# Neurofascin (NFASC) in Sus scrofa

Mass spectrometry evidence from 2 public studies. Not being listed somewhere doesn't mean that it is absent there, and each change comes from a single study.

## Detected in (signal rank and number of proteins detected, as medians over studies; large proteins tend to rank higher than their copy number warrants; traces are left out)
- caudate nucleus | no. 110 of 5100 (1 study)
- cerebral cortex | no. 140 of 4600 (1 study)
- cerebrospinal fluid | no. 180 of 740 (1 study)
- pituitary gland | no. 750 of 6400 (1 study)